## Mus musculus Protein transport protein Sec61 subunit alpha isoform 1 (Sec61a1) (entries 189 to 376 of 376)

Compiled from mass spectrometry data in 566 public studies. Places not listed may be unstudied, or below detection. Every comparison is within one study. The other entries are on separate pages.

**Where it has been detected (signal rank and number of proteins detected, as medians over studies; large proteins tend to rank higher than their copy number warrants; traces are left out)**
• Pfa1 embryonic fibroblasts [#1100 of 1900 (1 study)]
• kidney (Mus musculus with Mouse kidney parvovirus) [#1100 of 2100 (1 study)]
• CLU177 cells [#1600 of 4100 (1 study)]
• cardiomyocytes [#1800 of 5500 (1 study)]
• spinal cord [#1800 of 5300 (2 studies, 1600 to 2100)]
• reticulocytes [#1300 of 2700 (1 study)]
• brainstem [#1800 of 5000 (2 studies, 1500 to 2000)]
• tibialis anterior muscle [#1400 of 3000 (1 study)]
• blastocyst [#1600 of 4200 (3 studies, 720 to 2300)]
• lung tumor [#1800 of 5000 (2 studies, 900 to 2700)]
• cortical cultures [#1700 of 4200 (1 study)]
• cortical GFP-negative cells [#1600 of 3900 (2 studies, 1200 to 2100)]
• sciatic nerve [#2100 of 6400 (3 studies, 1200 to 2800)]
• CGR8 cells [#2000 of 6000 (1 study)]
• RAW264.7 cells (Mus musculus with Streptococcus suis) [#1400 of 2800 (1 study)]
• splenic CD4+ T cells [#1100 of 1700 (1 study)]
• skeletal muscle [#1700 of 4200 (6 studies, 810 to 2200)]
• round spermatids [#2100 of 6100 (2 studies, 1700 to 2500)]
• astrocytes [#2200 of 6800 (2 studies, 1500 to 3000)]
• morula [#1800 of 4300 (2 studies, 1200 to 2400)]
• circle of Willis [#1700 of 4000 (1 study)]
• immortalized macrophages [#1900 of 4900 (1 study)]
• full-grown oocytes [#1600 of 3400 (1 study)]
• mixed forebrain culture [#1600 of 3300 (1 study)]
• N9 microglia [#2200 of 6300 (1 study)]
• RIL-175 cells [#1200 of 1900 (1 study)]
• mIMCD-3 cells [#2000 of 5100 (2 studies, 1700 to 2300)]
• muscle [#1700 of 3500 (2 studies, 1300 to 2100)]
• mini-oocytes [#2200 of 6000 (1 study)]
• forebrain [#2600 of 7600 (1 study)]
• calvaria [#2000 of 4600 (1 study)]
• cortico-hippocampal neurons [#1900 of 3800 (1 study)]
• lung adenocarcinoma cells [#2400 of 5500 (1 study)]
• cortical astrocytes [#2600 of 6500 (1 study)]
• cerebellum [#2500 of 6000 (4 studies, 1800 to 2700)]
• cortex [#2700 of 6700 (1 study)]
• heart [#2200 of 4600 (15 studies, middle half 1700 to 2500)]
• left ventricle [#2300 of 4800 (3 studies, 2000 to 2700)]
• mast cells [#2700 of 6600 (1 study)]
• NSC-34 cells [#2700 of 6300 (1 study)]
• hippocampus [#2600 of 5800 (15 studies, middle half 2500 to 3600)]
• diaphragm [#2700 of 6100 (1 study)]
• MH22a cells [#2800 of 6300 (1 study)]
• soleus muscle [#2500 of 5000 (3 studies, 2300 to 2900)]
• right ventricle [#2500 of 4800 (2 studies, 2400 to 2600)]
• cerebral cortex [#3000 of 6800 (7 studies, 2500 to 3700)]
• hippocampal graft (Homo sapiens with Mus musculus) [#3200 of 7600 (1 study)]
• retinal progenitor cells [#2600 of 4700 (1 study)]
• corpus callosum [#2500 of 4500 (1 study)]
• brain [#3200 of 6800 (18 studies, middle half 2400 to 3700)]
• striatum [#3600 of 7800 (1 study)]
• forearm bone [#3300 of 6400 (1 study)]
• embryo head [#3600 of 7400 (1 study)]
• pelvis [#3400 of 6100 (1 study)]
• cultured hippocampal neurons [#2900 of 4400 (1 study)]
• prefrontal cortex [#3200 of 5500 (2 studies, 2700 to 3800)]
• femur [#3800 of 6200 (1 study)]
• hypothalamus [#4100 of 6300 (5 studies, 2200 to 4400)]
• pluripotent stem cells [#4400 of 7000 (1 study)]
• thalamus [#5200 of 8800 (1 study)]

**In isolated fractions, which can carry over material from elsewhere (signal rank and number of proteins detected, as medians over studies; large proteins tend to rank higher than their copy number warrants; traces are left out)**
• spleen, integral membranes [#82 of 2200 (1 study)]
• lung, extracellular vesicles [#180 of 2600 (1 study)]
• intestine, integral membranes [#150 of 1900 (1 study)]
• placenta, extracellular vesicles [#130 of 1200 (1 study)]
• bone marrow, membranes [#340 of 8500 (1 study)]
• mesothelial cells, membranes [#430 of 6000 (1 study)]
• J774 macrophages, light membranes [#320 of 3100 (1 study)]
• tail tendon, soluble fraction [#290 of 2600 (1 study)]
• urinary bladder, integral membranes [#260 of 1800 (1 study)]
• lung, integral membranes [#290 of 2200 (1 study)]
• stem cells, chromatin [#410 of 4300 (1 study)]
• testis, extracellular vesicles [#150 of 500 (1 study)]
• M1 myeloid leukemia cells, cell surface [#210 of 990 (1 study)]
• splenic dendritic cells, intracellular compartment [#260 of 1500 (1 study)]
• kidney, integral membranes [#290 of 1700 (1 study)]
• small intestinal epithelial cells, membranes [#580 of 6400 (1 study)]
• gonadal white adipocytes, culture medium [#600 of 6900 (1 study)]
• embryonic stem cells, cell surface [#260 of 1000 (1 study)]
• tail tendon, high salt/SDS extract [#280 of 1100 (1 study)]
• C2C12 cells, cytoplasm [#690 of 6900 (1 study)]
• liver, cytoplasm [#690 of 6600 (1 study)]
• liver, mitochondria [#370 of 1600 (5 studies, 300 to 640)]
• pluripotent stem cells, chromatin [#700 of 5600 (1 study)]
• induced regulatory T cells, cell surface [#460 of 2400 (1 study)]
• pancreas, soluble fraction [#610 of 4000 (1 study)]
• intestinal organoids, mitochondria [#510 of 2700 (1 study)]
• liver, nuclear extract [#800 of 6500 (1 study)]
• neocortex, polysomes [#450 of 2000 (1 study)]
• T-cell blasts, exosomes [#570 of 3100 (1 study)]
• embryonic stem cells, nucleus [#870 of 6700 (1 study)]
• brown adipocytes, mitochondria [#620 of 3200 (1 study)]
• embryonic fibroblasts, membranes [#660 of 3700 (1 study)]
• splenic dendritic cells, plasma membrane [#410 of 1400 (1 study)]
• embryonic stem cells, nuclear extract [#680 of 3800 (1 study)]
• GT1-7 cells, light organelle pellet [#690 of 3500 (1 study)]
• liver, membranes [#690 of 3500 (1 study)]
• T-cell blasts, T-cell immunological synaptosomes [#700 of 3300 (1 study)]
• adipocytes, extracellular vesicles [#520 of 1800 (1 study)]
• liver, pericentric heterochromatin [#620 of 2100 (1 study)]
• hepatic stellate cells, membranes [#910 of 3900 (1 study)]
• cortical neuron soma, soma [#1300 of 5800 (1 study)]
• brain, membranes [#1200 of 4600 (1 study)]
• brain, extracellular vesicles [#1100 of 3700 (1 study)]
• lung, nuclear extract [#1600 of 7400 (1 study)]
• hippocampus, synaptosomes [#1800 of 8100 (1 study)]
• embryonic stem cells, chromatin [#1800 of 7900 (1 study)]
• cerebral cortex, synaptosomes [#2000 of 8100 (1 study)]

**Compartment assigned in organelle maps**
• endoplasmic reticulum [cortical neurons, primary neurons, kidney, liver]
• endoplasmic reticulum and golgi apparatus [E14TG2a cells]

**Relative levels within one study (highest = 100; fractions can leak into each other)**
• liver 100, kidney 43, brain 19
• intestinal crypt (Paneth cell-enriched) 100, intestinal villus 38, intestinal smooth muscle 10
• liver 100, kidney 41, brain 28
• stomach 100, large intestine 76, bone marrow 68, spleen 65, down to heart 16
• paw skin 100, dorsal root ganglion 39, sciatic nerve 19, dorsal spinal cord 13
• fractions of neural stem cells: nucleus 100, whole 62, cytosol 10
• fractions of 4T1 cells: 2800 g pellet 100, blebbisomes 97, large extracellular vesicles 41, motile vesicles 29, down to small extracellular vesicles 2

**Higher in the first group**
• high-fat diet vs regular chow diet, 6 months [aorta of Ldlr-deficient mice]: 1.7-fold (n=4)
• LPS + IL-4 stimulation vs naive [primary B cells from mouse lymph nodes, activated in culture]: 2-fold (n=3)
• activated vs naive [primary B cells from mouse lymph nodes]: 1.9-fold (n=3)
• sorafenib vs DMSO [C2C12 mouse myotubes]: 2.2-fold (n=3)
• CD3/CD28 activation for 24 h vs non-stimulated, empty vector [primary CD4+ T cells from mice transduced with an empty vector]: 1.5-fold (n=4)
• wild-type C. rodentium-attached cells (6 dpi) vs uninfected [EpCAM+ colonic epithelial cells sorted from distal colon of C57BL/6 mice]: 1.4-fold (n=3)
• CRM12 C. rodentium-attached cells (6 dpi) vs uninfected [EpCAM+ colonic epithelial cells sorted from distal colon of C57BL/6 mice]: 1.4-fold (n=3)
• lysolecithin lesion at 7 dpi vs no injection [corpus callosum of mice]: 1.8-fold (n=4)
• lysolecithin lesion at 14 dpi vs no injection [corpus callosum of mice]: 1.6-fold (n=5)
• ZNG1 mutant vs wild type, both with Beng50 [cultured mouse cells with mutant ZNG1 vs cultured mouse cells with wild-type ZNG1]: 1.6-fold (n=4)
• CYLD-deficient vs wild-type, day 3 of reprogramming [mouse embryonic fibroblasts and early iPSC colonies during reprogramming with Yamanaka factors]: 1.6-fold (n=3)
• wild-type Citrobacter rodentium infection vs uninfected [intestinal epithelial cells isolated from the colon of mice]: 1.4-fold (n=2)
• Slc33a1 knockout with empty vector vs Slc33a1 cDNA add-back [Slc33a1 knockout KPK mouse lung cancer cells]: 1.3-fold (n=3)
• DEN-induced tumor vs saline-treated liver [mitochondria isolated from liver of adult C3H/HeJ mice]: 1.6-fold (n=8)
• DEN-induced tumor vs nontumor tissue of DEN-treated mice [mitochondria isolated from liver of adult C3H/HeJ mice]: 2.3-fold (n=9)
• Apc/Smad4 intestinal cancer cachexia vs wild-type littermates, females [liver of C57BL/6N-background mice]: 1.4-fold (n=2)
• Apc/Smad4 intestinal cancer cachexia vs wild-type littermates, males [liver of C57BL/6N-background mice]: 1.4-fold (n=2)
• SEKI melanoma xenograft cachexia vs tumour-free controls, females [liver of BALB/c nude mice]: 1.4-fold (n=2)
• p62 T352A knock-in vs p62 wild type, both with hepatocyte Atg7 knockout [cytoplasmic fraction of livers from 3-month-old C57BL/6 mice]: 1.6-fold
• Nedd4-2 conditional knockout vs control, both on vehicle food [lungs of adult mice with doxycycline-inducible Nedd4-2 deletion in lung epithelial cells and littermate controls]: 1.9-fold (n=8)
• IgE, IL-4 and IL-33 vs untreated [cultured primary mouse mast cells]: 2.4-fold (n=4)
• APP NL-G-F knock-in vs wild type, 12 months old [CD11b-positive microglia isolated from cerebrum of mice]: 1.6-fold (n=3)
• 4F mini-oocytes (day 21) vs in vivo fully grown oocytes [oocyte-like cells (mini-oocytes) induced in culture from mouse embryonic stem cells vs fully grown oocytes collected from ovaries of mice]: 3.9-fold (n=3)
• 8F mini-oocytes (day 21) vs in vivo fully grown oocytes [oocyte-like cells (mini-oocytes) induced in culture from mouse embryonic stem cells vs fully grown oocytes collected from ovaries of mice]: 3.3-fold (n=3)
• cycloheximide vs control [mouse NIH/3T3 fibroblasts]: 1.8-fold (n=4)
• Pkp2 conditional knockout vs control [right ventricle of mice]: 1.6-fold (n=5)
• activated (CD11a-positive) vs control (CD11a-negative) CD4+ T cells, in wild-type mice [flow-sorted splenic CD4+ T cells from Plasmodium chabaudi-infected mice at day 6 of infection]: 2-fold (n=3)
• activated (CD11a-positive) vs control (CD11a-negative) CD4+ T cells, in P2rx7 knockout mice [flow-sorted splenic CD4+ T cells from Plasmodium chabaudi-infected mice at day 6 of infection]: 2.6-fold (n=3)

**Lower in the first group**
• 4 weeks vs 1 week of age [brain of C57BL/6J mice]: 1.7-fold (n=9)
• DSS colitis day 10 vs healthy [decellularized extracellular matrix of colon from mice]: 4.4-fold (n=5)
• Beng50 vs untreated, wild-type cells [cultured mouse cells with wild-type ZNG1]: 1.7-fold (n=4)
• Schistosoma mansoni infection (7 weeks) vs uninfected [paraffin-embedded ileum of female C57BL/6 mice]: 9.8-fold (n=3)
• hepatocyte-specific Atg7 knockout vs control [cytoplasmic fraction of livers from 3-month-old C57BL/6 mice]: 1.6-fold
• beta-cell Atg7 knockout vs littermate control [islets of Langerhans from young adult mice]: 1.4-fold (n=3)
• 14-week-old vs 4-week-old females [sciatic nerve of C57BL/6J mice]: 2.1-fold (n=3)

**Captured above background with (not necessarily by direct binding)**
• TurboID-expressing cells vs untransduced cells, both with biotin and PBS [streptavidin pull-downs of biotinylated proteins from BV-2 mouse microglia expressing TurboID alone vs streptavidin pull-downs of biotinylated proteins from untransduced BV-2 mouse microglia]: 18-fold (n=3)
• CD5-OST pull-down vs wild-type control pull-down, not stimulated [Strep-Tactin pull-downs from short-term expanded primary CD4+ T cells of mice]: 3-fold (n=3)
• CD5-OST pull-down vs wild-type control pull-down, anti-CD3 and anti-CD4 stimulation for 30 s [Strep-Tactin pull-downs from short-term expanded primary CD4+ T cells of mice]: 2.5-fold (n=3)
• CD5-OST pull-down vs wild-type control pull-down, anti-CD3 and anti-CD4 stimulation for 120 s [Strep-Tactin pull-downs from short-term expanded primary CD4+ T cells of mice]: 3.6-fold (n=3)
• HA ribosome pull-down vs control without HA, after transverse aortic constriction [TRAP eluates from hearts of RiboTag mice]: 2.8-fold (n=4)
• hydroxylamine-treated vs no-hydroxylamine control, untreated cells [acyl-biotin exchange pull-downs from immortalized mouse bone marrow-derived macrophages]: quantified only in untreated HA+ (n=3)
• hydroxylamine-treated vs no-hydroxylamine control, LPS-stimulated cells [acyl-biotin exchange pull-downs from immortalized mouse bone marrow-derived macrophages]: quantified only in LPS HA+ (n=3)
• anti-PER2 immunoprecipitation vs IgG control, wild-type extract [immunoprecipitates from liver nuclear extracts of mice]: 2.3-fold (n=2)
• anti-PER2 immunoprecipitation from wild-type vs Per1/2 knockout extract [immunoprecipitates from liver nuclear extracts of mice]: 3.1-fold (n=2)

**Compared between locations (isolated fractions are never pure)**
• MoVes vs small EVs [extracellular vesicles from mouse 4T1 breast cancer cells]: 16-fold higher (n=3)
• MoVes vs large EVs [extracellular vesicles from mouse 4T1 breast cancer cells]: 1.6-fold lower (n=3)
• isolated brain endothelial cells vs full brain tissue [Mus musculus]: 3-fold higher (n=4)
• distal vs proximal colon epithelium [Mus musculus]: 1.8-fold lower (n=4)
• dorsal spinal cord vs dorsal root ganglia [Mus musculus]: 2.6-fold lower (n=6)
• crypt region (Paneth cell-enriched) vs villi [laser-capture microdissected regions of mouse small intestine]: 2.6-fold higher (n=3)
• crypt region (Paneth cell-enriched) vs smooth muscle [laser-capture microdissected regions of mouse small intestine]: 8.4-fold higher (n=3)
• kidney vs brain [Mus musculus]: 2.3-fold higher (n=2)
• kidney vs brain [Mus musculus]: 1.4-fold higher (n=2)
• kidney vs liver, ZT4 [Mus musculus nuclear extract]: 4.7-fold lower (n=3)
• kidney vs liver, ZT7 [Mus musculus nuclear extract]: 9.7-fold lower (n=3)
• liver vs brain [Mus musculus]: 5.3-fold higher (n=2)
• liver vs brain [Mus musculus]: 3.5-fold higher (n=2)
• lung vs liver, ZT7 [Mus musculus nuclear extract]: 5.5-fold lower (n=3)
• nucleus vs whole cell input [mouse neural stem cells]: 1.5-fold higher (n=4)
• nucleus vs cytosol [mouse neural stem cells]: 9.3-fold higher (n=4)
• podocytes vs endothelial cells [Mus musculus]: 1.7-fold higher (n=5)
• exosomes vs parental cell lysate [Mus musculus T-cell blasts]: 4.6-fold higher (n=3)
• TIS vs parental cell lysate [Mus musculus T-cell blasts]: 3.6-fold higher (n=3)
• exosomes vs parental cell lysate [Mus musculus T-cell blasts]: 3.4-fold lower (n=3)
• tendon vs central muscle [soleus muscle of mice, dissected into parts]: quantified only in tendon (n=4)
• tendon vs muscle-tendon junction [soleus muscle of mice, dissected into parts]: quantified only in tendon (n=4)

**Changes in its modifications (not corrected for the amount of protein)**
• S408 phosphorylation (P61620): Ybx1 shRNA knockdown vs non-targeting shRNA [mouse Ba/F3 pro-B cells expressing JAK2 V617F]: 2.3-fold lower (n=4)
• S408 phosphorylation (P61620): human ULK1 re-expression vs vector control, both starved in HBSS [ULK1/ULK2 double knockout mouse embryonic fibroblasts]: 3.3-fold higher (n=5)
• S408 phosphorylation (P61620): 450 mOsm/l medium vs 350 mOsm/l control, both at 37 °C [quiescent primary lung fibroblasts from mice, grown to confluence in culture]: 1.7-fold lower (n=2)
• S408 phosphorylation (P61620): 32 °C vs 37 °C, both in 350 mOsm/l medium [quiescent primary lung fibroblasts from mice, grown to confluence in culture]: 2-fold lower (n=2)
• T407 phosphorylation (P61620): 32 °C vs 37 °C, both in 350 mOsm/l medium [quiescent primary lung fibroblasts from mice, grown to confluence in culture]: 1.7-fold lower (n=2)
• Y276 phosphotyrosine (P61620): Fgfr2 lacking exon 18 vs full-length Fgfr2 [mouse NMuMG mammary epithelial cells stably expressing the indicated construct]: 1.6-fold higher (n=3)